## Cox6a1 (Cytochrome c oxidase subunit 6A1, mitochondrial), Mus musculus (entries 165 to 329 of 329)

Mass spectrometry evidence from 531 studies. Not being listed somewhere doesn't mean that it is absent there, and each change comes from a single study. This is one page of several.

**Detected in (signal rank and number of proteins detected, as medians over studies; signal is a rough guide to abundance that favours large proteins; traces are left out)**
  cardiac outflow tract — no. 2400 of 6200 (1 study)
  microglia — no. 2300 of 5500 (4 studies, 1200 to 3200)
  sublingual gland — no. 1900 of 3900 (1 study)
  RAW264.7 cells — no. 2200 of 5300 (3 studies, 1100 to 3400)
  reprogrammed hepatocytes — no. 1900 of 3800 (1 study)
  Paneth cells — no. 2100 of 4600 (1 study)
  AML12 cells — no. 2000 of 4100 (1 study)
  lung tumor — no. 2100 of 4400 (1 study)
  jejunum — no. 2200 of 4500 (2 studies, 2100 to 2300)
  MIN6 cells — no. 1800 of 3000 (1 study)
  J774A.1 cells — no. 2600 of 5900 (1 study)
  BMA3.1A7 cells — no. 2500 of 5500 (1 study)
  cultured hippocampal neurons — no. 2300 of 4400 (1 study)
  gastruloids — no. 2600 of 5000 (1 study)
  IMG microglial cells — no. 3100 of 7300 (1 study)
  primary neurons — no. 3500 of 9200 (1 study)
  naive CD4+ T cells — no. 2000 of 3100 (1 study)
  KP-1 cells — no. 2300 of 3600 (1 study)
  tendon — no. 2300 of 3600 (1 study)
  bEnd.3 cells — no. 2900 of 5600 (1 study)
  pluripotent stem cells — no. 3300 of 7000 (1 study)
  head — no. 3000 of 5800 (1 study)
  activated B cells — no. 3500 of 7800 (2 studies, 2700 to 4300)
  liver sinusoidal endothelial cells — no. 3300 of 6500 (1 study)
  KPK cells — no. 2500 of 3700 (1 study)
  preosteoclasts — no. 3200 of 5600 (1 study)
  MutuDC cells — no. 3100 of 5200 (1 study)
  diaphragm — no. 3400 of 6100 (1 study)
  NIH-3T3 cells — no. 3200 of 5000 (4 studies, 1200 to 4100)
  thalamus — no. 4200 of 8800 (1 study)
  spermatocytes — no. 3800 of 7000 (1 study)
  anterior presomitic mesoderm — no. 4000 of 7500 (1 study)
  T cells — no. 3800 of 6800 (2 studies, 3000 to 4700)
  lung fibroblasts — no. 3900 of 7100 (1 study)
  iKras PDAC cells — no. 3300 of 5100 (1 study)
  somites — no. 4100 of 7500 (1 study)
  spinal cord stem cell cultures — no. 4300 of 7700 (1 study)
  posterior presomitic mesoderm — no. 4300 of 7400 (1 study)
  visceral adipose tissue — no. 5100 of 8700 (1 study)
  subcutaneous adipose tissue — no. 5500 of 8700 (1 study)
  embryo head — no. 5100 of 7400 (1 study)

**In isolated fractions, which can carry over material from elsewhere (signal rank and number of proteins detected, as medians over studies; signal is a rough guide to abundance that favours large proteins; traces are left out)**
  inferior colliculus, synaptosome-enriched P2 fraction — no. 38 of 4700 (1 study)
  GT1-7 cells, mitochondria — no. 50 of 3400 (1 study)
  brain, peptide fraction (molecular weight cut-off filtrate) — no. 31 of 630 (1 study)
  GT1-7 cells, light organelle pellet — no. 95 of 3500 (1 study)
  pancreas, peptide fraction (molecular weight cut-off filtrate) — no. 45 of 510 (1 study)
  kidney, nuclear extract — no. 180 of 7200 (1 study)
  brain, mitochondria — no. 120 of 2400 (3 studies, 100 to 170)
  cortical neuron soma, soma — no. 200 of 5800 (1 study)
  kidney, mitochondria — no. 92 of 1100 (2 studies, 84 to 100)
  synaptosomes — no. 140 of 2300 (2 studies, 140 to 150)
  cerebral cortex, synaptosomes — no. 290 of 8100 (1 study)
  brown adipose tissue, mitochondria — no. 130 of 1100 (6 studies, 48 to 440)
  heart, membranes — no. 210 of 2700 (1 study)
  intestinal organoids, mitochondria — no. 230 of 2700 (1 study)
  B16-F10 cells, protein aggregates — no. 180 of 1400 (1 study)
  brain, myelin — no. 120 of 640 (3 studies, 110 to 180)
  cerebral cortex, synaptoneurosomes — no. 240 of 2300 (1 study)
  liver, mitochondria — no. 210 of 1600 (9 studies, middle half 170 to 310)
  cortical neuron neurites, neurites — no. 380 of 4500 (1 study)
  heart, mitochondria — no. 160 of 820 (8 studies, middle half 120 to 190)
  kidney, integral membranes — no. 250 of 1700 (1 study)
  liver, nuclear extract — no. 520 of 6500 (1 study)
  sciatic nerve, myelin — no. 220 of 1000 (1 study)
  cerebellar neurons, axons — no. 260 of 1100 (1 study)
  Engelbreth-Holm-Swarm sarcoma, extracellular matrix — no. 320 of 1600 (1 study)
  hippocampus, synaptosomes — no. 470 of 3100 (3 studies, 240 to 690)
  kidney tubular epithelial cells, mitochondria — no. 340 of 1400 (1 study)
  brain, extracellular vesicles — no. 340 of 1300 (1 study)
  frontal cortex, synaptosomes — no. 540 of 2800 (1 study)
  bone marrow, membranes — no. 940 of 8500 (1 study)
  RAW264.7 cells, phagosomes — no. 540 of 2800 (1 study)
  embryonic stem cells, nucleus — no. 860 of 6700 (1 study)
  intestine, integral membranes — no. 480 of 1900 (1 study)
  urinary bladder, integral membranes — no. 490 of 1800 (1 study)
  liver, cytoplasm — no. 950 of 6600 (1 study)
  forebrain, integral membranes — no. 520 of 1900 (1 study)
  brain, synaptoneurosomes — no. 790 of 4300 (1 study)
  primary hepatocytes, insoluble fraction — no. 620 of 2200 (1 study)
  iKras PDAC cells, OOPS organic phase — no. 690 of 2600 (1 study)
  liver, membranes — no. 790 of 3500 (1 study)
  hippocampus, P2 membrane fraction — no. 730 of 2900 (1 study)
  lung, nuclear extract — no. 1200 of 7400 (1 study)
  brown adipocytes, mitochondria — no. 830 of 3200 (1 study)
  spinal cord, insoluble fraction — no. 910 of 3800 (1 study)
  brain microvessels, microvascular fragments — no. 2500 of 9100 (1 study)

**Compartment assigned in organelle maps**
  mitochondrion — cortical neurons, liver, RAW264.7 cells

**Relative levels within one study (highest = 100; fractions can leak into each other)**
  liver mitochondria 100, kidney mitochondria 83, brown adipose tissue mitochondria 50, heart mitochondria 25
  left ventricle 100, right ventricle 92, right atrium 44, left atrium 15
  kidney 100, lung 24, thymus 8, spleen 7
  BV-2 cells 100, cultured microglia 8, microglia 3
  fractions of 4T1 cells: blebbisomes 100, large extracellular vesicles 14, 2800 g pellet 7

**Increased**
  splenic follicular B cells from mice, sorted and activated in culture with anti-IgM and IL-4 for 24 h; Myc knockout vs control: 1.5× (n=3)
  aorta segments of adult male Ldlr-/- mice; angiotensin II infusion vs saline: 1.5× (n=48)
  whole aorta of Srf-floxed mice treated with tamoxifen; smooth muscle Srf knockout vs Cre-negative control: 1.5× (n=6)
  single pre-implantation mouse embryos; mTOR inhibitor (5 days) vs normal E4.5: 2.1× (n=4)
  membrane fraction of bone marrow cells from INR leukemic mice cultured ex vivo; methyl beta-cyclodextrin (24 h) vs vehicle: 1.8× (n=3)
  cytoplasmic fraction of bone marrow cells from INR leukemic mice co-cultured with bone marrow endothelial cells; Compound 27 Elovl1 inhibitor (5 days) vs vehicle: 2.6× (n=3)
  interscapular brown adipose tissue of mice; LAMP2A knockout vs wild type, both at room temperature: 2.3× (n=4)
  brown adipose tissue of mice; 12 weeks high-fat diet vs chow diet, in wild type: 1.6× (n=4)
  primary CD4+ T cells from mice transduced with an empty vector; CD3/CD28 activation for 48 h vs non-stimulated, empty vector: 2.4× (n=4)
  mouse E14Tg2a embryonic stem cells; epiblast-like stem cells (72 h) vs 2iL ground state: 1.5× (n=3)
  ultrapure mitochondria isolated from hearts of 17-week-old mice; Ssbp1 knockout vs control: 1.7× (n=5)
  heart tissue of mice; heterozygous Chchd10 mutant knock-in vs wild type: 1.4× (n=4)
  heart tissue of mice; Barth syndrome model vs wild type, both given solvent: 2.5× (n=3)
  small intestinal organoids from VillinCreER T2 Cdk8 flox/flox Cdk19 knockout mice; 4-OHT-induced Cdk8 deletion (Cdk8/19 knockout) vs ethanol vehicle: 1.6× (n=3)
  distant normal liver tissue of mice with hepatocellular carcinoma; HCC recurrence vs no recurrence: 8.1× (n=7)
  primary hepatocytes isolated from liver of adult male C57BL/6NTac mice and 2D-cultured vs liver of adult male C57BL/6NTac mice; 24 h 2D culture of primary hepatocytes vs whole liver: 1.9× (n=8)
  quadriceps muscle of young mice; voluntary wheel running vs sedentary, female mice at ZT16: 1.8× (n=3)
  retina of mice; Ddx41 KI/KI knock-in vs wild type: 1.8× (n=3)
  sorted male germ cells from mouse testis; early pachytene vs zygotene spermatocytes: 4.8× (n=3)
  sorted male germ cells from mouse testis; early diplotene vs late pachytene spermatocytes: 2.2× (n=3)
  subcutaneous white adipose tissue of male C57BL/6J mice; cold (5 °C) vs thermoneutral (30 °C), 3 weeks: 4.4× (n=5)
  superior mesenteric artery of 14-week-old mice; smooth muscle-specific LRP1 knockout vs wild type: 1.6× (n=4)

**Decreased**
  crude mitochondrial fraction from brown adipose tissue of adult mice; cold (6 °C) for 7 days vs thermoneutrality (30 °C): 2.7× (n=3)
  brown adipose tissue of adult mice; germline Ucp1 knockout vs wild type: 2.3× (n=8)
  isolated colonic epithelial cells of mice; Citrobacter rodentium infection (14 days) vs uninfected, in epithelial Dhps-deleted mice: 5.1× (n=3)
  EpCAM+ colonic epithelial cells sorted from distal colon of C57BL/6 mice; wild-type C. rodentium-attached cells (6 dpi) vs uninfected: 1.5× (n=3)
  EpCAM+ colonic epithelial cells sorted from distal colon of C57BL/6 mice; CRM12 C. rodentium-attached cells (6 dpi) vs uninfected: 1.4× (n=3)
  distal colon of mice; treated vs untreated: 1.5× (n=8)
  immortalized mouse embryonic fibroblasts; Clpp knockout plus Lonp1 knockdown vs control: 1.6× (n=3)
  epiblast-like cells differentiated for 48 h from mouse J1 embryonic stem cells vs naive mouse J1 embryonic stem cells cultured in 2i/LIF; epiblast-like cells (48 h differentiation) vs naive embryonic stem cells, both wild type: 1.7× (n=3)
  mouse EPP2 pancreatic cancer cells with doxycycline-induced Cas9; 50 nM rapamycin (40 h) vs DMSO in Ctu1 knockout cells: 1.7× (n=5)
  mouse embryonic stem cell-derived gastruloids; 120 h vs 0 h: 1.7× (n=3)
  Percoll-purified mitochondria from hearts of mice; Polrmt knockout vs control: 1.6× (n=9)
  Percoll-purified mitochondria from hearts of mice; Tfam knockout vs control: 1.8× (n=2)
  Percoll-purified mitochondria from hearts of mice; Mterf4 knockout vs control: 2× (n=4)
  Percoll-purified mitochondria from hearts of mice; Lrpprc knockout vs control: 4.1× (n=3)
  hepatocytes of mice; arachidonoyl-taurine vs arachidonic acid plus taurine: 2.3× (n=5)
  hippocampus of 10-week-old male mice; CMTR1 conditional knockout (Emx1-Cre) vs wild type: 1.5× (n=4)
  immortalized mouse macrophages (wild type); LPS (6 h) vs untreated: 4.2× (n=3)
  mini-gut organoids grown from mouse Lgr5+ intestinal stem cells in Matrigel; differentiated enterocyte-like state (Wnt inhibition with IWP-2) vs crypt-like state (Wnt stimulation with CHIR99021): 1.7× (n=3)
  mini-gut organoids grown in Matrigel from mouse Lgr5+ intestinal stem cells; differentiated (Wnt inhibition, IWP-2) vs crypt-like (Wnt stimulation, CHIR99021): 1.6× (n=3)
  kidney of adult mice; unilateral ureteral obstruction vs sham operation: 4× (n=5)
  kidney of 21-month-old male C57BL/6J mice; young plasma sEV injection vs PBS injection: 1.6× (n=4)
  mitochondria isolated from liver of adult C3H/HeJ mice; DEN-induced tumor vs nontumor tissue of DEN-treated mice: 1.6× (n=9)
  liver tissue of adult male C57BL/6N mice on a chow diet; IMT vs vehicle, both on a chow diet: 5.1× (n=3)
  liver tissue of adult male C57BL/6N mice on a high-fat diet; IMT vs vehicle, both on a high-fat diet: 4.4× (n=3)
  ultrapure mitochondria isolated from liver of adult male C57BL/6N mice on a chow diet; IMT vs vehicle, both on a chow diet: 5.9× (n=3)
  ultrapure mitochondria isolated from liver of adult male C57BL/6N mice on a high-fat diet; IMT vs vehicle, both on a high-fat diet: 5.2× (n=3)
  liver of adult male C57BL/6J mice; high-fat diet alternating with ketogenic diet vs high-fat diet alone: 1.7× (n=2)
  livers of adult female mice after 24 h fasting; hepatocyte Tsc1 knockout vs wild type: 1.4× (n=4)
  livers of adult female mice after 24 h fasting; hepatocyte Tsc1 knockout with RagA GTP vs wild type: 2.4× (n=4)
  liver of mice; advanced NASH (fibrotic) vs normal: 1.5× (n=8)
  mouse NIH-3T3 fibroblasts; valinomycin vs vehicle: quantified only in DMSO control (n=3)
  proximal colon of mice; treated vs untreated: 1.9× (n=8)
  YFP-high sorted Purkinje neurons of mice; Mfn2 knockout vs control, at 8 weeks: 2.4× (n=3)
  right ventricle of mice; Pkp2 conditional knockout vs control: 1.8× (n=5)
  sorted male germ cells from mouse testis; round spermatids vs late diplotene spermatocytes: 3.1× (n=3)
  sorted male germ cells from mouse testis; zygotene vs leptotene spermatocytes: 8.7× (n=3)
  flow-sorted splenic CD4+ T cells from Plasmodium chabaudi-infected mice at day 6 of infection; activated (CD11a-positive) vs control (CD11a-negative) CD4+ T cells, in wild-type mice: 2× (n=3)
  striatum of 30-week-old male mice; PolgA mtDNA mutator vs wild type, both sedentary: 1.3× (n=4)
  murine T cells; hypoxia vs normoxia, wild type: 2.3× (n=4)

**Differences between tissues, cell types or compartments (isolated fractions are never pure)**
  Mus musculus; heart vs skeletal muscle: 1.4× higher (n=4)
  Mus musculus; hippocampus vs cerebral cortex: 2.3× higher (n=16)
  Mus musculus; kidney vs brain: 1.5× higher (n=2)
  Mus musculus nuclear extract; kidney vs liver, ZT4: 2.9× higher (n=3)
  Mus musculus nuclear extract; kidney vs liver, ZT7: 2.3× higher (n=3)
  heart tissue of mice; left atrium vs left ventricle: 5.6× lower (n=3)
  Mus musculus; Lgr5-high cells vs Lgr5-low cells: 1.7× lower (n=12)
  Mus musculus mitochondria; liver vs heart: 3.5× higher (n=5)
  Mus musculus; lung vs kidney: 4.6× lower (n=3)
  Mus musculus nuclear extract; lung vs liver, ZT10: 2.7× lower (n=3)
  heart tissue of mice; right atrium vs right ventricle: 2.1× lower (n=3)
  Mus musculus; epithelial cell-enriched fraction vs whole jejunum tissue: 2.3× higher (n=9)